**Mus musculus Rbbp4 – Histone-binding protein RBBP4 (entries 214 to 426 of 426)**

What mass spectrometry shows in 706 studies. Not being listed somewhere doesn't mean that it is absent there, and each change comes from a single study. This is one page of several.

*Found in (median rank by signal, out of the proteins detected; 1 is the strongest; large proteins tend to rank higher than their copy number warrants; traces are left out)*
saliva [no. 1100 of 2700 (1 study)]
lung neutrophils [no. 1300 of 4000 (2 studies, 500 to 2100)]
Y1 cells [no. 1200 of 3400 (1 study)]
ileum (Mus musculus with Schistosoma mansoni) [no. 670 of 1100 (1 study)]
dorsal root ganglion macrophages [no. 880 of 1900 (1 study)]
kidney [no. 1500 of 5200 (24 studies, middle half 1100 to 2100)]
alveolar macrophages [no. 1300 of 4000 (1 study)]
cultured hippocampal neurons [no. 1400 of 4400 (1 study)]
distal colon [no. 1600 of 6000 (1 study)]
suprachiasmatic nucleus [no. 820 of 1500 (1 study)]
bone marrow inflammatory monocytes [no. 1700 of 6700 (1 study)]
stomach [no. 1900 of 7700 (3 studies, 1800 to 2700)]
proximal colon [no. 1700 of 5900 (1 study)]
cornea [no. 730 of 1100 (1 study)]
cortico-hippocampal neurons [no. 1300 of 3800 (1 study)]
brain [no. 1500 of 5000 (35 studies, middle half 1300 to 2200)]
kidney tubules [no. 1700 of 6100 (2 studies)]
gonadal white adipocytes [no. 1900 of 7600 (1 study)]
kidney cortex [no. 960 of 1800 (1 study)]
forebrain [no. 2000 of 7600 (1 study)]
colon enterocytes [no. 880 of 1500 (1 study)]
cone photoreceptors [no. 770 of 1100 (1 study)]
brown adipose tissue [no. 1500 of 4300 (7 studies, 970 to 3000)]
large intestine [no. 2000 of 7300 (1 study)]
bone marrow-derived macrophages (Mus musculus with Mycobacterium avium) [no. 1100 of 2100 (1 study)]
reprogrammed hepatocytes [no. 1400 of 3800 (1 study)]
hypothalamus [no. 1800 of 6200 (4 studies, 1700 to 2900)]
midbrain [no. 1700 of 5100 (1 study)]
cortex [no. 1500 of 4200 (3 studies, 1200 to 2100)]
prostate [no. 1300 of 3100 (2 studies, 760 to 1900)]
epididymal white adipose tissue [no. 1600 of 4600 (4 studies, 730 to 2300)]
liver [no. 1700 of 4800 (75 studies, middle half 1300 to 2300)]
nucleus accumbens [no. 1700 of 5400 (1 study)]
hippocampal neurons [no. 2100 of 8000 (1 study)]
cerebral cortex [no. 1700 of 5000 (11 studies, middle half 1600 to 2100)]
pulmonary artery smooth muscle cells [no. 1100 of 2200 (1 study)]
induced regulatory T cells [no. 1500 of 3800 (1 study)]
sciatic nerve [no. 1500 of 3900 (4 studies, 600 to 2100)]
lens fiber cells [no. 1200 of 2300 (1 study)]
spinal cord stem cell cultures [no. 1700 of 4900 (1 study)]
subcutaneous white adipose tissue [no. 1900 of 5900 (2 studies, 1500 to 2200)]
full-grown oocytes [no. 1400 of 3200 (2 studies)]
corpus callosum [no. 1800 of 5100 (2 studies, 1400 to 2100)]
hippocampus [no. 1700 of 4500 (34 studies, middle half 1500 to 2100)]
RAW264.7 cells (Mus musculus with Streptococcus suis) [no. 1300 of 2800 (1 study)]
colon epithelial cells [no. 1700 of 4700 (5 studies, 610 to 2300)]
olfactory bulb [no. 1900 of 5200 (2 studies, 1500 to 2200)]
mixed forebrain culture [no. 1500 of 3300 (1 study)]
blood basophils [no. 1600 of 3700 (1 study)]
spinal cord neural stem cells [no. 1900 of 5400 (1 study)]
oocytes and preimplantation embryos [no. 1400 of 2600 (1 study)]
thalamus [no. 2500 of 8800 (1 study)]
heart [no. 1800 of 4300 (18 studies, middle half 1500 to 2500)]
striatum [no. 2000 of 5400 (8 studies, middle half 1500 to 2800)]
frontal cortex [no. 2000 of 5400 (2 studies, 1200 to 2800)]
kidney (Mus musculus with Mouse kidney parvovirus) [no. 1300 of 2100 (1 study)]
B16 cells [no. 2100 of 5600 (1 study)]
C2C12 myotubes [no. 1700 of 3700 (4 studies, 250 to 2600)]
pancreas [no. 2400 of 7400 (2 studies, 2300 to 2500)]
NSC-34 cells [no. 2200 of 6300 (1 study)]
subcutaneous adipose tissue [no. 2300 of 6200 (2 studies, 900 to 3700)]
spinal cord [no. 1700 of 3400 (4 studies, 1100 to 2200)]
skeletal muscle [no. 1800 of 3700 (7 studies, 1100 to 3200)]
1-cell embryo [no. 1500 of 2500 (1 study)]
colon epithelium (Mus musculus with Citrobacter rodentium) [no. 2400 of 6300 (1 study)]
visceral adipose tissue [no. 2400 of 6300 (2 studies, 1300 to 3500)]
left atrium [no. 2300 of 5500 (1 study)]
brainstem [no. 2200 of 5000 (2 studies, 1300 to 3100)]
peripheral nerve [no. 1700 of 2900 (1 study)]
aortic root [no. 1600 of 2400 (1 study)]
medial prefrontal cortex [no. 1600 of 2400 (1 study)]
prefrontal cortex [no. 2500 of 6200 (3 studies, 1400 to 4200)]
gastric epithelial cells [no. 2200 of 4400 (1 study)]
N9 microglia [no. 2600 of 6300 (1 study)]
gonadal adipose tissue [no. 2700 of 6400 (1 study)]
B16-F10 cells [no. 2900 of 7400 (1 study)]
right atrium [no. 2500 of 5500 (1 study)]
bone marrow-derived dendritic cells (Mus musculus with Murine coronavirus) [no. 1700 of 2600 (1 study)]
right ventricle [no. 2400 of 4800 (4 studies, 1200 to 3000)]
alveolar type 2 cells [no. 2100 of 3700 (1 study)]
LLC cells [no. 2500 of 5500 (1 study)]
left ventricle [no. 2400 of 4800 (5 studies, 1300 to 3600)]
diaphragm [no. 2700 of 6100 (1 study)]
skin fibroblasts [no. 2600 of 5400 (1 study)]
lung fibroblasts [no. 3100 of 7100 (1 study)]
dentate gyrus [no. 2600 of 4700 (1 study)]
adipose tissue [no. 3000 of 6500 (1 study)]
heart left ventricle [no. 2500 of 4600 (4 studies, 1700 to 3300)]
liver sinusoidal endothelial cells [no. 3300 of 6500 (1 study)]
cortical astrocytes [no. 3400 of 6500 (1 study)]
cardiomyocytes [no. 3400 of 5800 (2 studies, 3100 to 3700)]

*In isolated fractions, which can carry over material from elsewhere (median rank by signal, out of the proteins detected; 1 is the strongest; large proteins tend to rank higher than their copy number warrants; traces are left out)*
embryonic stem cells, mitotic chromosomes [no. 31 of 3100 (1 study)]
embryonic stem cells, nuclear extract [no. 47 of 3200 (2 studies, 29 to 65)]
embryonic fibroblasts, chromatin gradient fraction 2 [no. 73 of 1900 (1 study)]
brain, nucleus [no. 94 of 3100 (1 study)]
brain, pericentric heterochromatin [no. 93 of 2800 (1 study)]
embryonic stem cells, nucleus [no. 120 of 4200 (3 studies, 80 to 460)]
leptotene/zygotene spermatocytes, chromatin [no. 80 of 1700 (1 study)]
C2C12 cells, nucleus [no. 160 of 5800 (1 study)]
pachytene/diplotene/diakinesis spermatocytes, chromatin [no. 140 of 2000 (1 study)]
liver, nucleus [no. 160 of 2800 (1 study)]
bone marrow, membranes [no. 320 of 8500 (1 study)]
stem cells, chromatin [no. 220 of 4300 (1 study)]
embryonic stem cells, cytosol [no. 210 of 3300 (1 study)]
kidney, nuclear extract [no. 320 of 7200 (1 study)]
brain microvessels, microvascular fragments [no. 370 of 9100 (1 study)]
early differentiated embryonic stem cells, chromatin [no. 250 of 4200 (1 study)]
lung, nuclear extract [no. 340 of 7400 (1 study)]
embryonic fibroblasts, culture medium [no. 190 of 2300 (2 studies, 100 to 280)]
embryonic stem cells, chromatin [no. 240 of 3500 (5 studies, 130 to 530)]
liver, nuclear extract [no. 350 of 6500 (1 study)]
MIN6 cells, culture medium [no. 140 of 1100 (1 study)]
cortical cultures, culture medium [no. 250 of 2500 (1 study)]
liver, pericentric heterochromatin [no. 240 of 2100 (1 study)]
pluripotent stem cells, chromatin [no. 420 of 5600 (1 study)]
forebrain excitatory neurons, nucleus [no. 280 of 2100 (1 study)]
cortical cultures, culture medium (Mus musculus with Human alphaherpesvirus 1) [no. 320 of 2600 (1 study)]
neocortex, 80S ribosomes [no. 290 of 2200 (1 study)]
SCLC cells, extracellular vesicles [no. 330 of 2300 (1 study)]
pancreas, soluble fraction [no. 440 of 4000 (1 study)]
cancer-associated fibroblasts, culture medium [no. 410 of 3400 (1 study)]
liver, extracellular vesicles [no. 270 of 1400 (1 study)]
bone marrow c-Kit+ cells, culture medium [no. 240 of 1000 (1 study)]
epiblast stem cells, chromatin [no. 500 of 4000 (1 study)]
embryonic fibroblasts, chromatin gradient fraction 4 [no. 350 of 1900 (1 study)]
dental epithelium, nucleus [no. 390 of 2000 (1 study)]
retina outer nuclear layer, outer nuclear layer [no. 510 of 3200 (1 study)]
J774 macrophages, light membranes [no. 510 of 3100 (1 study)]
iKras PDAC cells, RNA-bound proteins (OOPS interface) [no. 500 of 2600 (1 study)]
iKras PDAC cells, OOPS organic phase [no. 520 of 2800 (1 study)]
induced regulatory T cells, cell surface [no. 480 of 2400 (1 study)]
neocortex, polysomes [no. 470 of 2000 (1 study)]
8661 pancreatic cancer cells, culture medium [no. 540 of 2600 (1 study)]
MC38 cells, culture medium [no. 470 of 1800 (1 study)]
brain endothelial cells, culture medium [no. 540 of 2000 (1 study)]
pancreatic cancer cells, culture medium [no. 640 of 2800 (1 study)]
MH-S cells, extracellular vesicles [no. 810 of 4300 (1 study)]
gonadal white adipocytes, culture medium [no. 1100 of 6900 (1 study)]
9091 pancreatic cancer cells, culture medium [no. 740 of 2700 (1 study)]
frontal cortex, synaptosomes [no. 860 of 3000 (1 study)]
C2C12 cells, cytoplasm [no. 1400 of 6900 (1 study)]
cortical neuron soma, soma [no. 1300 of 5800 (1 study)]
bone marrow, cytoplasm [no. 1600 of 7300 (1 study)]

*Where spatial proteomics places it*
nucleus, including nuclear pore complex [cortical neurons]
nuclear pore complex/nuclear [primary neurons]
nucleus [liver]
nuclear chromatin [E14TG2a cells]
chromatin [E14TG2a cells]

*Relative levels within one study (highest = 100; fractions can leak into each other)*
thymus 100, spleen 26, lung 14
MII oocytes 100, late 1-cell embryo 88, blastocyst 80, morula 61, down to 8-cell embryo 44
tendon 100, muscle-tendon junction 33, skeletal muscle 23
microglia 100, BV-2 cells 30, cultured microglia 29
bone marrow 100, small intestine 83, liver 83, spleen 82, down to heart 25
fractions of neural stem cells: nucleus 100, whole 22, cytosol 21
fractions of 4T1 cells: small extracellular vesicles 100, large extracellular vesicles 85, 2800 g pellet 67, blebbisomes 42, down to motile vesicles 16

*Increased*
trametinib plus nintedanib (3 days) vs untreated — secreted proteins in concentrated culture supernatant of mouse 9091 pancreatic cancer cells — 1.5× (n=3)
trametinib plus nintedanib (7 days) vs untreated — secreted proteins in concentrated culture supernatant of mouse 9091 pancreatic cancer cells — 1.6× (n=3)
activated vs naive — primary B cells from mouse lymph nodes — 1.6× (n=3)
anti-IgM (40 h) vs naive — B cells purified from lymph nodes of adult C57BL/6 mice — 2× (n=3)
anti-IgM + anti-CD40 (40 h) vs naive — B cells purified from lymph nodes of adult C57BL/6 mice — 1.9× (n=3)
anti-IgM + anti-CD40 + IL-4 (40 h) vs naive — B cells purified from lymph nodes of adult C57BL/6 mice — 1.7× (n=3)
blastocyst vs full-grown oocyte — blastocysts from C57BL/6J female x PWK/PhJ male mice, cultured in vitro from 8-cell embryos vs full-grown oocytes of C57BL/6J female mice — 3.7× (n=2)
St8sia4 knockout vs wild type — inflammatory monocytes isolated from bone marrow of mice — 1.6× (n=4)
8 weeks high-fat diet vs 8 weeks regular chow — epididymal visceral white adipose tissue of mice — 2× (n=5)
4 weeks high-fat diet then 4 weeks chow vs 8 weeks regular chow — epididymal visceral white adipose tissue of mice — 2.5× (n=5)
48 h vs 0 h — mouse embryonic stem cell-derived gastruloids — 1.7× (n=3)
heterozygous Chchd10 mutant knock-in vs wild type — heart tissue of mice — 1.6× (n=4)
unilateral ureteral obstruction vs sham operation — kidney of adult mice — 2.1× (n=5)
valinomycin with oleic acid vs valinomycin alone — mouse NIH-3T3 fibroblasts — 2.3× (n=3)
Erk1 R84H vs wild-type Erk1, day 3 — NIH3T3 mouse fibroblast stable clones expressing human Erk1 — 1.8× (n=3)
DMXAA (4 h) vs DMSO — serum-free conditioned medium of mouse RAW264.7 macrophage cells — 1.7× (n=3)
LPS (24 h) vs untreated — mouse RAW 264.7 macrophage cells — 1.6× (n=3)
Pkp2 conditional knockout vs control — right ventricle of mice — 1.5× (n=5)
early pachytene vs zygotene spermatocytes — sorted male germ cells from mouse testis — 1.7× (n=3)
corneal abrasion (18 h) vs basal, in Pax6+/+ mice — tears of adult female mice — 1.7× (n=5)

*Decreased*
TLR9 ligand added vs none, in Rock1 knockout B cells stimulated with anti-IgM and anti-CD40 — splenic CD23+ B cells from mice, purified and stimulated in vitro — 1.3× (n=4)
Compound 27 Elovl1 inhibitor (7 days) vs vehicle — membrane fraction of bone marrow cells from INR leukemic mice co-cultured with bone marrow endothelial cells — 2.4× (n=3)
4 weeks vs 1 week of age — brain of C57BL/6J mice — 1.9× (n=9)
Ctu1 knockout vs control, both with 50 nM rapamycin — mouse EPP2 pancreatic cancer cells with doxycycline-induced Cas9 — 1.5× (n=5)
day 4 neutrophils vs day 0 progenitors, control cells — neutrophils differentiated from mouse Hoxb8 cells for 4 days vs mouse Hoxb8 cell-derived progenitors, before differentiation — 1.8× (n=3)
Pam3CSK4 priming then transfected Kdo2-lipid A vs untreated — immortalized bone-marrow-derived macrophages from mice — 1.5× (n=3)
differentiated enterocyte-like state (Wnt inhibition with IWP-2) vs crypt-like state (Wnt stimulation with CHIR99021) — mini-gut organoids grown from mouse Lgr5+ intestinal stem cells in Matrigel — 1.9× (n=3)
differentiated (Wnt inhibition, IWP-2) vs crypt-like (Wnt stimulation, CHIR99021) — mini-gut organoids grown in Matrigel from mouse Lgr5+ intestinal stem cells — 1.9× (n=3)
4 weeks vs 1 week of age — kidney of C57BL/6J mice — 1.9× (n=10)
Slc33a1 knockout with empty vector vs Slc33a1 cDNA add-back — Slc33a1 knockout KPK mouse lung cancer cells — 1.3× (n=3)
late 2-cell embryo vs late 1-cell embryo — mouse oocytes and preimplantation embryos — 1.8× (n=3)
postnatal day 1 vs embryonic day 15.5, wild type — whole lenses of postnatal day 1 C57BL/6J mice vs whole lenses of embryonic day 15.5 C57BL/6J mice — 1.3× (n=3)
valinomycin vs vehicle — mouse NIH-3T3 fibroblasts — 2.1× (n=3)
cycloheximide vs control — mouse NIH/3T3 fibroblasts — 1.6× (n=4)
postnatal day 15 vs day 10 — oocytes isolated from mouse ovaries — 1.8× (n=6)
ERK inhibitor (24 h) vs DMSO — primary myoblasts isolated from mouse gastrocnemius muscle and expanded in culture — 1.6× (n=3)
Ube2h conditional knockout (Vav1-Cre) vs wild type — sorted blood reticulocytes of mice — 2× (n=3)
imiquimod with vehicle gel vs vehicle gel only — back skin of adult mice — 1.5× (n=6)
zygotene vs leptotene spermatocytes — sorted male germ cells from mouse testis — 2.4× (n=3)
HDAC1 knockout vs wild type, under classical Th2 polarisation — in vitro polarised CD4+ T cells from spleen and lymph nodes of mice — 1.4× (n=4)

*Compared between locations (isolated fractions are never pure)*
MoVes vs small EVs — extracellular vesicles from mouse 4T1 breast cancer cells — 5.6× lower (n=3)
MoVes vs large EVs — extracellular vesicles from mouse 4T1 breast cancer cells — 6.2× lower (n=3)
tuft cells vs secretory progenitors and deep crypt secretory cells — Mus musculus — 1.8× higher (n=3)
GFP-positive interneurons vs GFP-negative cells, both from sham mice — Mus musculus — 1.9× higher (n=6)
dentate gyrus granule cells vs CA pyramidal cells — Mus musculus — 2.1× higher (n=2)
abscess vs cortex, 4 days post infection — Mus musculus — 2.8× higher (n=3)
liver vs brain — Mus musculus — 1.4× higher (n=2)
nucleus vs whole cell input — mouse neural stem cells — 4.7× higher (n=4)
nucleus vs cytosol — mouse neural stem cells — 4.7× higher (n=4)
podocytes vs endothelial cells — Mus musculus — 1.8× lower (n=5)
outer nuclear layer vs photoreceptor segments, in control mice — Mus musculus — 6.5× higher (n=6)
TIS vs parental cell lysate — Mus musculus T-cell blasts — 22× lower (n=3)
exosomes vs parental cell lysate — Mus musculus T-cell blasts — 8× lower (n=3)
TIS vs parental cell lysate — Mus musculus T-cell blasts — 11× lower (n=3)
exosomes vs parental cell lysate — Mus musculus T-cell blasts — 2.6× lower (n=3)
tendon vs central muscle — soleus muscle of mice, dissected into parts — 4.2× higher (n=4)
tendon vs muscle-tendon junction — soleus muscle of mice, dissected into parts — 2.8× higher (n=4)
thymus vs spleen — Mus musculus — 3.1× higher (n=3)